# Gbeta13F (Guanine nucleotide-binding protein subunit beta-1) in Drosophila melanogaster

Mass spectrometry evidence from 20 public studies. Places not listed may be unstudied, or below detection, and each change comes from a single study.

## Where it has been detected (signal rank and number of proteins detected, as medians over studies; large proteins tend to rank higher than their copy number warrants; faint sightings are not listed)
- head; no. 130 of 4600 (4 studies, 98 to 200)
- female reproductive tract; no. 410 of 1700 (1 study)
- prepupa; no. 860 of 6900 (1 study)
- flight muscle; no. 500 of 2200 (1 study)
- trachea; no. 300 of 700 (1 study)
- S2R+ cells; no. 800 of 4200 (1 study)
- whole body; no. 810 of 3100 (3 studies, 540 to 950)
- testis; no. 1200 of 5700 (1 study)
- male accessory gland; no. 630 of 1500 (1 study)
- larva; no. 1300 of 5100 (2 studies, 640 to 1900)
- midgut; no. 780 of 1900 (2 studies, 710 to 840)

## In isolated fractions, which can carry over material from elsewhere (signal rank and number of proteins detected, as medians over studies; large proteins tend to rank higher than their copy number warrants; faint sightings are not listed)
- brain, mitochondria; no. 50 of 2000 (1 study)
- L2-4 cells, membranes; no. 400 of 3900 (1 study)
- S2 cells, lipid droplets; no. 460 of 4100 (1 study)
- Kc167 cells, nucleus; no. 470 of 3600 (1 study)
- L2-4 cells, final pellet; no. 460 of 3300 (1 study)
- L2-4 cells, soluble nuclear extract; no. 620 of 3800 (1 study)
- L2-4 cells, cytoplasm; no. 660 of 3300 (1 study)
- L2-4 cells, chromatin; no. 910 of 3400 (1 study)

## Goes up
- POLγ exonuclease-deficient mtDNA mutator vs tamas wild-type control, in fat body of third instar Drosophila melanogaster larvae: 1.5x (n=4)
- P. entomophila infection (16 h) vs uninfected, in dissected guts of adult female Drosophila melanogaster: 1.9x (n=5)
- salm knockdown vs wild type, in indirect flight muscles of adult Drosophila melanogaster: 1.6x (n=2)

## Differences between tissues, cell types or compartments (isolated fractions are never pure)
- jump muscle vs flight muscle, in Drosophila melanogaster: 1.9x higher (n=2)